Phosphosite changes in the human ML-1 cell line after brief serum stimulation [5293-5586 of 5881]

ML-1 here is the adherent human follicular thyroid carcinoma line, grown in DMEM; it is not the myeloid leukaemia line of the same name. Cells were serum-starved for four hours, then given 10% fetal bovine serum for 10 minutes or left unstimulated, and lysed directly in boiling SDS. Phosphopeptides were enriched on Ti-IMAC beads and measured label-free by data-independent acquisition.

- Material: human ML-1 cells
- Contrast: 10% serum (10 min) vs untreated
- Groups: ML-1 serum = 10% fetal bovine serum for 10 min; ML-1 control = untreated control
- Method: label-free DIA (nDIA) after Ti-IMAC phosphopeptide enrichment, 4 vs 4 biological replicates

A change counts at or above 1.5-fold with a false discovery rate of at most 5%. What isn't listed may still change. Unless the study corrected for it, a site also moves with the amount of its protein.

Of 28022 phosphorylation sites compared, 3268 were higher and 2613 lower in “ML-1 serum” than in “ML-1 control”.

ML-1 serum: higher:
- CRYBG3 S931 (Very large A-kinase anchor protein) [Q68DQ2] — 1.9-fold
- AHNAK S5099 (Neuroblast differentiation-associated protein AHNAK) [Q09666] — 1.9-fold
- CEP170 S1160 (Centrosomal protein of 170 kDa) [Q5SW79] — 1.9-fold
- REPS1 S736 (RalBP1-associated Eps domain-containing protein 1) [Q96D71] — 1.9-fold
- EZH2 T367 (Histone-lysine N-methyltransferase EZH2) [Q15910] — 1.9-fold
- LIN9 T297 (Protein lin-9 homolog) [Q5TKA1] — 1.9-fold
- IRS1 S636 (Insulin receptor substrate 1) [P35568] — 1.9-fold
- ARHGEF12 S41 (Rho guanine nucleotide exchange factor 12) [Q9NZN5] — 1.9-fold
- MICAL3 S1156 ([F-actin]-monooxygenase MICAL3) [Q7RTP6] — 1.9-fold
- PKN2 S310 (Serine/threonine-protein kinase N2) [Q16513] — 1.9-fold
- SHKBP1 S144 (SH3KBP1-binding protein 1) [Q8TBC3] — 1.9-fold
- POM121 S393 (Nuclear envelope pore membrane protein POM 121) [Q96HA1] — 1.8-fold
- ZNF8 S187 (Zinc finger protein 8) [P17098] — 1.8-fold
- FAM83G S650 (Protein FAM83G) [A6ND36] — 1.8-fold
- EPS15L1 S593 (Epidermal growth factor receptor substrate 15-like 1) [Q9UBC2] — 1.8-fold
- TANC2 S1740 (Protein TANC2) [Q9HCD6] — 1.8-fold
- GULP1 S223 (PTB domain-containing engulfment adapter protein 1) [Q9UBP9] — 1.8-fold
- RXRA S21 (Retinoic acid receptor RXR-alpha) [P19793] — 1.8-fold
- TAF3 S199 (Transcription initiation factor TFIID subunit 3) [Q5VWG9] — 1.8-fold
- MKI67 T1233 (Proliferation marker protein Ki-67) [P46013] — 1.8-fold
- AKAP11 S448 (A-kinase anchor protein 11) [Q9UKA4] — 1.8-fold
- ATF7IP S899 (Activating transcription factor 7-interacting protein 1) [Q6VMQ6] — 1.8-fold
- EPPK1 T4856 (Epiplakin) [P58107] — 1.8-fold
- SH3KBP1 S493 (SH3 domain-containing kinase-binding protein 1) [Q96B97] — 1.8-fold
- ITSN1 S978 (Intersectin-1) [Q15811] — 1.8-fold
- NUP35 S100 (Nucleoporin NUP35) [Q8NFH5] — 1.8-fold
- AHNAK S570 (Neuroblast differentiation-associated protein AHNAK) [Q09666] — 1.8-fold
- PRRC2A T1347 (Protein PRRC2A) [P48634] — 1.8-fold
- PDE3A S492 (cGMP-inhibited 3',5'-cyclic phosphodiesterase 3A) [Q14432] — 1.8-fold
- ZHX1 S202 (Zinc fingers and homeoboxes protein 1) [Q9UKY1] — 1.8-fold
- BOP1 T106 (Ribosome biogenesis protein BOP1) [Q14137] — 1.8-fold
- NIN S269 (Ninein) [Q8N4C6] — 1.8-fold
- HSPB1 S82 (Heat shock protein beta-1) [P04792] — 1.8-fold
- PFKFB2 S466 (6-phosphofructo-2-kinase/fructose-2,6-bisphosphatase 2) [O60825] — 1.8-fold
- GOLGA8R S552 (Golgin subfamily A member 8R) [I6L899] — 1.8-fold
- ZNF280C S80 (Zinc finger protein 280C) [Q8ND82] — 1.8-fold
- STXBP4 S212 (Syntaxin-binding protein 4) [Q6ZWJ1] — 1.8-fold
- LIMA1 S225 (LIM domain and actin-binding protein 1) [Q9UHB6] — 1.8-fold
- TNKS1BP1 S1301 (182 kDa tankyrase-1-binding protein) [Q9C0C2] — 1.8-fold
- DNMBP S1351 (Dynamin-binding protein) [Q6XZF7] — 1.8-fold
- NUMB S361 (Protein numb homolog) [P49757] — 1.8-fold
- PLCG1 S1233 (1-phosphatidylinositol 4,5-bisphosphate phosphodiesterase gamma-1) [P19174] — 1.8-fold
- QSER1 S615 (Glutamine and serine-rich protein 1) [Q2KHR3] — 1.8-fold
- SIPA1L3 S300 (Signal-induced proliferation-associated 1-like protein 3) [O60292] — 1.8-fold
- SRGAP3 S858 (SLIT-ROBO Rho GTPase-activating protein 3) [O43295] — 1.8-fold
- SLC20A2 S316 (Sodium-dependent phosphate transporter 2) [Q08357] — 1.8-fold
- SHTN1 S249 (Shootin-1) [A0MZ66] — 1.8-fold
- TRIM33 S622 (E3 ubiquitin-protein ligase TRIM33) [Q9UPN9] — 1.8-fold
- RAB11FIP5 S494 (Rab11 family-interacting protein 5) [Q9BXF6] — 1.8-fold
- TASOR Y974 (Protein TASOR) [Q9UK61] — 1.8-fold
- AKAP11 S18 (A-kinase anchor protein 11) [Q9UKA4] — 1.8-fold
- PTPN13 T508 (Tyrosine-protein phosphatase non-receptor type 13) [Q12923] — 1.8-fold
- KRT18 S23 (Keratin, type I cytoskeletal 18) [P05783] — 1.8-fold
- MPRIP S265 (Myosin phosphatase Rho-interacting protein) [Q6WCQ1] — 1.8-fold
- SACS S1779 (Sacsin) [Q9NZJ4] — 1.8-fold
- DOCK10 S1292 (Dedicator of cytokinesis protein 10) [Q96BY6] — 1.8-fold
- ATG16L1 S287 (Autophagy-related protein 16-1) [Q676U5] — 1.8-fold
- CYBRD1 S248 (Plasma membrane ascorbate-dependent reductase CYBRD1) [Q53TN4] — 1.8-fold
- RAPGEF2 S960 (Rap guanine nucleotide exchange factor 2) [Q9Y4G8] — 1.8-fold
- MAP2 S1634 (Microtubule-associated protein 2) [P11137] — 1.8-fold
- PRKRA S167 (Interferon-inducible double-stranded RNA-dependent protein kinase activator A) [O75569] — 1.8-fold
- TBC1D5 S730 (TBC1 domain family member 5) [Q92609] — 1.8-fold
- SLX9 T34 (Ribosome biogenesis protein SLX9 homolog) [Q9NSI2] — 1.8-fold
- ARHGAP17 S702 (Rho GTPase-activating protein 17) [Q68EM7] — 1.8-fold
- MYCBP2 S3090 (E3 ubiquitin-protein ligase MYCBP2) [O75592] — 1.8-fold
- FOXP4 S554 (Forkhead box protein P4) [Q8IVH2] — 1.8-fold
- MATR3 S11 (Matrin-3) [P43243] — 1.8-fold
- EPPK1 T2724 (Epiplakin) [P58107] — 1.8-fold
- YEATS2 S575 (YEATS domain-containing protein 2) [Q9ULM3] — 1.8-fold
- JCAD S1304 (Junctional cadherin 5-associated protein) [Q9P266] — 1.8-fold
- NES S828 (Nestin) [P48681] — 1.8-fold
- SPAG9 S705 (C-Jun-amino-terminal kinase-interacting protein 4) [O60271] — 1.8-fold
- PPP1R3F S695 (Protein phosphatase 1 regulatory subunit 3F) [Q6ZSY5] — 1.8-fold
- TJP1 S899 (Tight junction protein 1) [Q07157] — 1.8-fold
- LPP Y317 (Lipoma-preferred partner) [Q93052] — 1.8-fold
- CD2AP S86 (CD2-associated protein) [Q9Y5K6] — 1.8-fold
- FTSJ3 T573 (pre-rRNA 2'-O-ribose RNA methyltransferase FTSJ3) [Q8IY81] — 1.8-fold
- PHKB S27 (Phosphorylase b kinase regulatory subunit beta) [Q93100] — 1.8-fold
- SNX13 S771 (Sorting nexin-13) [Q9Y5W8] — 1.8-fold
- DLGAP5 T329 (Disks large-associated protein 5) [Q15398] — 1.8-fold
- PJA2 S253 (E3 ubiquitin-protein ligase Praja-2) [O43164] — 1.8-fold
- CCDC88A S449 (Girdin) [Q3V6T2] — 1.8-fold
- EPS8L2 T303 (Epidermal growth factor receptor kinase substrate 8-like protein 2) [Q9H6S3] — 1.8-fold
- AJUBA S163 (LIM domain-containing protein ajuba) [Q96IF1] — 1.8-fold
- PAX8 T279 (Paired box protein Pax-8) [Q06710] — 1.8-fold
- DEF8 S501 (Differentially expressed in FDCP 8 homolog) [Q6ZN54] — 1.8-fold
- RICTOR S1353 (Rapamycin-insensitive companion of mTOR) [Q6R327] — 1.8-fold
- PBRM1 S39 (Protein polybromo-1) [Q86U86] — 1.8-fold
- OSBPL3 S30 (Oxysterol-binding protein-related protein 3) [Q9H4L5] — 1.8-fold
- ZCCHC17 S114 (Zinc finger CCHC domain-containing protein 17) [Q9NP64] — 1.8-fold
- NHSL3 S161 (NHS-like protein 3) [Q9P206] — 1.8-fold
- TATDN2 S80 (3'-5' RNA nuclease TATDN2) [Q93075] — 1.8-fold
- PLEKHG2 S1307 (Pleckstrin homology domain-containing family G member 2) [Q9H7P9] — 1.8-fold
- SNX6 S194 (Sorting nexin-6) [Q9UNH7] — 1.8-fold
- ANK3 S4298 (Ankyrin-3) [Q12955] — 1.8-fold
- LMO7 S1493 (LIM domain only protein 7) [Q8WWI1] — 1.8-fold
- MARCKS S135 (Myristoylated alanine-rich C-kinase substrate) [P29966] — 1.8-fold
- ARID1A S1604 (AT-rich interactive domain-containing protein 1A) [O14497] — 1.8-fold
- DMXL2 S1140 (DmX-like protein 2) [Q8TDJ6] — 1.8-fold
- EPPK1 T4323 (Epiplakin) [P58107] — 1.8-fold
- PDLIM7 S247 (PDZ and LIM domain protein 7) [Q9NR12] — 1.8-fold
- ARFIP1 S93 (Arfaptin-1) [P53367] — 1.8-fold
- RND3 S218 (Rho-related GTP-binding protein RhoE) [P61587] — 1.8-fold
- PPP1R13B S710 (Apoptosis-stimulating of p53 protein 1) [Q96KQ4] — 1.8-fold
- FBLIM1 S11 (Filamin-binding LIM protein 1) [Q8WUP2] — 1.8-fold
- ULK1 S623 (Serine/threonine-protein kinase ULK1) [O75385] — 1.8-fold
- ABI2 S242 (Abl interactor 2) [Q9NYB9] — 1.8-fold
- INPP5J S990 (Phosphatidylinositol 4,5-bisphosphate 5-phosphatase A) [Q15735] — 1.8-fold
- KIAA1671 S465 (Uncharacterized protein KIAA1671) [Q9BY89] — 1.8-fold
- PRRC2B S416 (Protein PRRC2B) [Q5JSZ5] — 1.8-fold
- RBM17 S169 (Splicing factor 45) [Q96I25] — 1.8-fold
- EPPK1 T3255 (Epiplakin) [P58107] — 1.8-fold
- LSM14A S178 (Protein LSM14 homolog A) [Q8ND56] — 1.8-fold
- SAMD4B S607 (Protein Smaug homolog 2) [Q5PRF9] — 1.8-fold
- VAMP4 S90 (Vesicle-associated membrane protein 4) [O75379] — 1.8-fold
- TNS2 S648 (Tensin-2) [Q63HR2] — 1.8-fold
- CEP131 S78 (Centrosomal protein of 131 kDa) [Q9UPN4] — 1.8-fold
- PKD1 S3523 (Polycystin-1) [P98161] — 1.8-fold
- PIP4P2 T22 (Type 2 phosphatidylinositol 4,5-bisphosphate 4-phosphatase) [Q8N4L2] — 1.8-fold
- AHNAK S135 (Neuroblast differentiation-associated protein AHNAK) [Q09666] — 1.8-fold
- TMUB1 S98 (Transmembrane and ubiquitin-like domain-containing protein 1) [Q9BVT8] — 1.8-fold
- TNS2 S1003 (Tensin-2) [Q63HR2] — 1.8-fold
- SYNM S1432 (Synemin) [O15061] — 1.8-fold
- POM121C S370 (Nuclear envelope pore membrane protein POM 121C) [A8CG34] — 1.8-fold
- TRIO S2455 (Triple functional domain protein) [O75962] — 1.8-fold
- TRIO S2459 (Triple functional domain protein) [O75962] — 1.8-fold
- RIF1 S1403 (Telomere-associated protein RIF1) [Q5UIP0] — 1.8-fold
- MEX3C S545 (RNA-binding E3 ubiquitin-protein ligase MEX3C) [Q5U5Q3] — 1.8-fold
- SAMD4B S271 (Protein Smaug homolog 2) [Q5PRF9] — 1.8-fold
- KCTD3 S664 (BTB/POZ domain-containing protein KCTD3) [Q9Y597] — 1.8-fold
- STIM2 S661 (Stromal interaction molecule 2) [Q9P246] — 1.8-fold
- OSBPL11 S174 (Oxysterol-binding protein-related protein 11) [Q9BXB4] — 1.8-fold
- AFDN S1182 (Afadin) [P55196] — 1.8-fold
- CCDC6 S244 (Coiled-coil domain-containing protein 6) [Q16204] — 1.8-fold
- PRKCE S368 (Protein kinase C epsilon type) [Q02156] — 1.8-fold
- LIMA1 S369 (LIM domain and actin-binding protein 1) [Q9UHB6] — 1.8-fold
- ARID1B S1642 (AT-rich interactive domain-containing protein 1B) [Q8NFD5] — 1.8-fold
- EFR3A S220 (Protein EFR3 homolog A) [Q14156] — 1.8-fold
- RAB40C S242 (Ras-related protein Rab-40C) [Q96S21] — 1.8-fold
- LASP1 S61 (LIM and SH3 domain protein 1) [Q14847] — 1.8-fold
- VPS51 S649 (Vacuolar protein sorting-associated protein 51 homolog) [Q9UID3] — 1.8-fold
- SLF2 S653 (SMC5-SMC6 complex localization factor protein 2) [Q8IX21] — 1.8-fold
- PPP1R13L S332 (RelA-associated inhibitor) [Q8WUF5] — 1.8-fold
- MACF1 S6967 (Microtubule-actin cross-linking factor 1, isoforms 1/2/3/4/5) [Q9UPN3] — 1.8-fold
- EZH2 S366 (Histone-lysine N-methyltransferase EZH2) [Q15910] — 1.8-fold
- SYNM S1107 (Synemin) [O15061] — 1.8-fold
- GRIPAP1 S655 (GRIP1-associated protein 1) [Q4V328] — 1.7-fold
- RASAL2 S754 (Ras GTPase-activating protein nGAP) [Q9UJF2] — 1.7-fold
- RPS20 T9 (Small ribosomal subunit protein uS10) [P60866] — 1.7-fold
- ARHGAP11A S285 (Rho GTPase-activating protein 11A) [Q6P4F7] — 1.7-fold
- TPR S646 (Nucleoprotein TPR) [P12270] — 1.7-fold
- KATNIP S368 (Katanin-interacting protein) [O60303] — 1.7-fold
- NHSL3 S280 (NHS-like protein 3) [Q9P206] — 1.7-fold
- MAP1B S1835 (Microtubule-associated protein 1B) [P46821] — 1.7-fold
- CHD8 T278 (Chromodomain-helicase-DNA-binding protein 8) [Q9HCK8] — 1.7-fold
- CHAMP1 S355 (Chromosome alignment-maintaining phosphoprotein 1) [Q96JM3] — 1.7-fold
- ZNF467 S344 (Zinc finger protein 467) [Q7Z7K2] — 1.7-fold
- WNK1 S11 (Serine/threonine-protein kinase WNK1) [Q9H4A3] — 1.7-fold
- IKBKB S697 (Inhibitor of nuclear factor kappa-B kinase subunit beta) [O14920] — 1.7-fold
- WRNIP1 T116 (ATPase WRNIP1) [Q96S55] — 1.7-fold
- ZFYVE27 S16 (Protrudin) [Q5T4F4] — 1.7-fold
- PLXNB2 S1244 (Plexin-B2) [O15031] — 1.7-fold
- UBAP2L S416 (Ubiquitin-associated protein 2-like) [Q14157] — 1.7-fold
- MYO18A S164 (Unconventional myosin-XVIIIa) [Q92614] — 1.7-fold
- MARK2 S380 (Serine/threonine-protein kinase MARK2) [Q7KZI7] — 1.7-fold
- PRPF3 T167 (U4/U6 small nuclear ribonucleoprotein Prp3) [O43395] — 1.7-fold
- PLEKHA2 S184 (Pleckstrin homology domain-containing family A member 2) [Q9HB19] — 1.7-fold
- RANBP2 S1110 (E3 SUMO-protein ligase RanBP2) [P49792] — 1.7-fold
- SETBP1 S611 (SET-binding protein) [Q9Y6X0] — 1.7-fold
- NDC80 S77 (Kinetochore protein NDC80 homolog) [O14777] — 1.7-fold
- ARHGEF5 S57 (Rho guanine nucleotide exchange factor 5) [Q12774] — 1.7-fold
- WIPI2 S413 (WD repeat domain phosphoinositide-interacting protein 2) [Q9Y4P8] — 1.7-fold
- SLC4A2 S443 (Anion exchange protein 2) [P04920] — 1.7-fold
- MB21D2 S433 (Nucleotidyltransferase MB21D2) [Q8IYB1] — 1.7-fold
- RAPGEF6 S644 (Rap guanine nucleotide exchange factor 6) [Q8TEU7] — 1.7-fold
- ZCCHC24 S65 (Zinc finger CCHC domain-containing protein 24) [Q8N2G6] — 1.7-fold
- MAST4 S1467 (Microtubule-associated serine/threonine-protein kinase 4) [O15021] — 1.7-fold
- NUP107 S11 (Nuclear pore complex protein Nup107) [P57740] — 1.7-fold
- NDE1 S306 (Nuclear distribution protein nudE homolog 1) [Q9NXR1] — 1.7-fold
- RECQL4 S323 (ATP-dependent DNA helicase Q4) [O94761] — 1.7-fold
- SMARCC2 T548 (SWI/SNF complex subunit SMARCC2) [Q8TAQ2] — 1.7-fold
- DOCK7 S190 (Dedicator of cytokinesis protein 7) [Q96N67] — 1.7-fold
- CUX1 S914 (Homeobox protein cut-like 1) [P39880] — 1.7-fold
- GIT2 S568 (ARF GTPase-activating protein GIT2) [Q14161] — 1.7-fold
- NCOR2 S1778 (Nuclear receptor corepressor 2) [Q9Y618] — 1.7-fold
- NELFE S131 (Negative elongation factor E) [P18615] — 1.7-fold
- TNKS1BP1 S1103 (182 kDa tankyrase-1-binding protein) [Q9C0C2] — 1.7-fold
- WDR62 T50 (WD repeat-containing protein 62) [O43379] — 1.7-fold
- ATP2B4 S1153 (Plasma membrane calcium-transporting ATPase 4) [P23634] — 1.7-fold
- ENTR1 S243 (Endosome-associated-trafficking regulator 1) [Q96C92] — 1.7-fold
- PRRC2A S456 (Protein PRRC2A) [P48634] — 1.7-fold
- WASHC2A S352 (WASH complex subunit 2A) [Q641Q2] — 1.7-fold
- PRUNE2 S699 (Protein prune homolog 2) [Q8WUY3] — 1.7-fold
- KCNK3 S373 (Potassium channel subfamily K member 3) [O14649] — 1.7-fold
- PPP1R16A S433 (Protein phosphatase 1 regulatory subunit 16A) [Q96I34] — 1.7-fold
- INPP5F S907 (Phosphatidylinositide phosphatase SAC2) [Q9Y2H2] — 1.7-fold
- KIAA1671 S1062 (Uncharacterized protein KIAA1671) [Q9BY89] — 1.7-fold
- RAB11FIP5 S547 (Rab11 family-interacting protein 5) [Q9BXF6] — 1.7-fold
- RASD2 S205 (GTP-binding protein Rhes) [Q96D21] — 1.7-fold
- CDK14 S95 (Cyclin-dependent kinase 14) [O94921] — 1.7-fold
- TPX2 S654 (Targeting protein for Xklp2) [Q9ULW0] — 1.7-fold
- OGFR S585 (Opioid growth factor receptor) [Q9NZT2] — 1.7-fold
- NCOR2 S1450 (Nuclear receptor corepressor 2) [Q9Y618] — 1.7-fold
- WDR74 S361 (WD repeat-containing protein 74) [Q6RFH5] — 1.7-fold
- RAB11FIP3 S52 (Rab11 family-interacting protein 3) [O75154] — 1.7-fold
- ADGRL1 Y1385 (Adhesion G protein-coupled receptor L1) [O94910] — 1.7-fold
- MDFIC S140 (MyoD family inhibitor domain-containing protein) [Q9P1T7] — 1.7-fold
- DNAJC30 S39 (DnaJ homolog subfamily C member 30, mitochondrial) [Q96LL9] — 1.7-fold
- NUP98 T670 (Nuclear pore complex protein Nup98-Nup96) [P52948] — 1.7-fold
- PDXDC1 S714 (Pyridoxal-dependent decarboxylase domain-containing protein 1) [Q6P996] — 1.7-fold
- FGD1 S365 (FYVE, RhoGEF and PH domain-containing protein 1) [P98174] — 1.7-fold
- OGFR S645 (Opioid growth factor receptor) [Q9NZT2] — 1.7-fold
- IRF2BPL S69 (Probable E3 ubiquitin-protein ligase IRF2BPL) [Q9H1B7] — 1.7-fold
- NOLC1 S686 (Nucleolar and coiled-body phosphoprotein 1) [Q14978] — 1.7-fold
- DOCK1 S1743 (Dedicator of cytokinesis protein 1) [Q14185] — 1.7-fold
- ABL2 S936 (Tyrosine-protein kinase ABL2) [P42684] — 1.7-fold
- MADD S813 (MAP kinase-activating death domain protein) [Q8WXG6] — 1.7-fold
- SPICE1 T235 (Spindle and centriole-associated protein 1) [Q8N0Z3] — 1.7-fold
- FKBP15 S346 (FK506-binding protein 15) [Q5T1M5] — 1.7-fold
- MAP4K4 S900 (Mitogen-activated protein kinase kinase kinase kinase 4) [O95819] — 1.7-fold
- RANBP2 S955 (E3 SUMO-protein ligase RanBP2) [P49792] — 1.7-fold
- SNURF S32 (SNRPN upstream reading frame protein) [Q9Y675] — 1.7-fold
- MKI67 T1335 (Proliferation marker protein Ki-67) [P46013] — 1.7-fold
- TNS2 T910 (Tensin-2) [Q63HR2] — 1.7-fold
- TBC1D22A S167 (TBC1 domain family member 22A) [Q8WUA7] — 1.7-fold
- RAB34 S241 (Ras-related protein Rab-34) [Q9BZG1] — 1.7-fold
- AKAP9 S3637 (A-kinase anchor protein 9) [Q99996] — 1.7-fold
- CARMIL1 S1068 (F-actin-uncapping protein LRRC16A) [Q5VZK9] — 1.7-fold
- MYO9A S2294 (Unconventional myosin-IXa) [B2RTY4] — 1.7-fold
- TNFRSF21 S541 (Tumor necrosis factor receptor superfamily member 21) [O75509] — 1.7-fold
- NEDD4L S475 (E3 ubiquitin-protein ligase NEDD4-like) [Q96PU5] — 1.7-fold
- CDC42BPA S1545 (Serine/threonine-protein kinase MRCK alpha) [Q5VT25] — 1.7-fold
- PLA2G4A S727 (Cytosolic phospholipase A2) [P47712] — 1.7-fold
- FRMD6 S525 (FERM domain-containing protein 6) [Q96NE9] — 1.7-fold
- SLC12A2 T212 (Solute carrier family 12 member 2) [P55011] — 1.7-fold
- ANKZF1 S675 (tRNA endonuclease ANKZF1) [Q9H8Y5] — 1.7-fold
- TLN1 Y436 (Talin-1) [Q9Y490] — 1.7-fold
- STAU2 T488 (Double-stranded RNA-binding protein Staufen homolog 2) [Q9NUL3] — 1.7-fold
- STAU2 S492 (Double-stranded RNA-binding protein Staufen homolog 2) [Q9NUL3] — 1.7-fold
- LYST S2627 (Lysosomal-trafficking regulator) [Q99698] — 1.7-fold
- CC2D1A S208 (Coiled-coil and C2 domain-containing protein 1A) [Q6P1N0] — 1.7-fold
- RBM15B S562 (Putative RNA-binding protein 15B) [Q8NDT2] — 1.7-fold
- CAMSAP3 S334 (Calmodulin-regulated spectrin-associated protein 3) [Q9P1Y5] — 1.7-fold
- MTMR10 S569 (Myotubularin-related protein 10) [Q9NXD2] — 1.7-fold
- EPB41 T736 (Protein 4.1) [P11171] — 1.7-fold
- RSBN1 S547 (Lysine-specific demethylase 9) [Q5VWQ0] — 1.7-fold
- SYBU S214 (Syntabulin) [Q9NX95] — 1.7-fold
- CEP170 S958 (Centrosomal protein of 170 kDa) [Q5SW79] — 1.7-fold
- SBNO1 S823 (Protein strawberry notch homolog 1) [A3KN83] — 1.7-fold
- CENPO S35 (Centromere protein O) [Q9BU64] — 1.7-fold
- MPRIP S362 (Myosin phosphatase Rho-interacting protein) [Q6WCQ1] — 1.7-fold
- PARD3 S715 (Partitioning defective 3 homolog) [Q8TEW0] — 1.7-fold
- DIP2B S100 (Disco-interacting protein 2 homolog B) [Q9P265] — 1.7-fold
- NDRG2 S332 (Protein NDRG2) [Q9UN36] — 1.7-fold
- MAML2 S1089 (Mastermind-like protein 2) [Q8IZL2] — 1.7-fold
- GIPC1 S232 (PDZ domain-containing protein GIPC1) [O14908] — 1.7-fold
- TAOK1 S9 (Serine/threonine-protein kinase TAO1) [Q7L7X3] — 1.7-fold
- SRCIN1 T58 (SRC kinase signaling inhibitor 1) [Q9C0H9] — 1.7-fold
- MKNK2 S452 (MAP kinase-interacting serine/threonine-protein kinase 2) [Q9HBH9] — 1.7-fold
- CARMIL1 S1067 (F-actin-uncapping protein LRRC16A) [Q5VZK9] — 1.7-fold
- EIF4EBP2 S65 (Eukaryotic translation initiation factor 4E-binding protein 2) [Q13542] — 1.7-fold
- AKAP1 S151 (A-kinase anchor protein 1, mitochondrial) [Q92667] — 1.7-fold
- HECW2 S852 (E3 ubiquitin-protein ligase HECW2) [Q9P2P5] — 1.7-fold
- PPP2R5D S573 (Serine/threonine-protein phosphatase 2A 56 kDa regulatory subunit delta isoform) [Q14738] — 1.7-fold
- NFIA S319 (Nuclear factor 1 A-type) [Q12857] — 1.7-fold
- TAF12 T43 (Transcription initiation factor TFIID subunit 12) [Q16514] — 1.7-fold
- WNK1 S2372 (Serine/threonine-protein kinase WNK1) [Q9H4A3] — 1.7-fold
- GTF2F1 T446 (General transcription factor IIF subunit 1) [P35269] — 1.7-fold
- INA S30 (Alpha-internexin) [Q16352] — 1.7-fold
- PAK2 S197 (Serine/threonine-protein kinase PAK 2) [Q13177] — 1.7-fold
- KIAA1671 S1744 (Uncharacterized protein KIAA1671) [Q9BY89] — 1.7-fold
- YAF2 S57 (YY1-associated factor 2) [Q8IY57] — 1.7-fold
- NCK1 S85 (SH2/SH3 adapter protein NCK1) [P16333] — 1.7-fold
- DMXL2 S326 (DmX-like protein 2) [Q8TDJ6] — 1.7-fold
- HCFC1 S598 (Host cell factor 1) [P51610] — 1.7-fold
- ARHGAP12 S176 (Rho GTPase-activating protein 12) [Q8IWW6] — 1.7-fold
- RGCC S97 (Regulator of cell cycle RGCC) [Q9H4X1] — 1.7-fold
- RPL24 S86 (Large ribosomal subunit protein eL24) [P83731] — 1.7-fold
- LEMD3 S402 (Inner nuclear membrane protein Man1) [Q9Y2U8] — 1.7-fold
- CDK14 S78 (Cyclin-dependent kinase 14) [O94921] — 1.7-fold
- ALS2 S1349 (Alsin) [Q96Q42] — 1.7-fold
- NASP T464 (Nuclear autoantigenic sperm protein) [P49321] — 1.7-fold
- DIDO1 S650 (Death-inducer obliterator 1) [Q9BTC0] — 1.7-fold
- TSC22D2 S205 (TSC22 domain family protein 2) [O75157] — 1.7-fold
- ULK1 S556 (Serine/threonine-protein kinase ULK1) [O75385] — 1.7-fold
- CRYBG3 S177 (Very large A-kinase anchor protein) [Q68DQ2] — 1.7-fold
- TJP2 S979 (Tight junction protein 2) [Q9UDY2] — 1.7-fold
- SON S1076 (Protein SON) [P18583] — 1.7-fold
- NAV2 S1591 (Neuron navigator 2) [Q8IVL1] — 1.7-fold
- CIPC S211 (CLOCK-interacting pacemaker) [Q9C0C6] — 1.7-fold
- PDCD4 S76 (Programmed cell death protein 4) [Q53EL6] — 1.7-fold
- SEMA4B S830 (Semaphorin-4B) [Q9NPR2] — 1.7-fold
- CTNNA1 S690 (Catenin alpha-1) [P35221] — 1.7-fold
- AFF4 S836 (AF4/FMR2 family member 4) [Q9UHB7] — 1.7-fold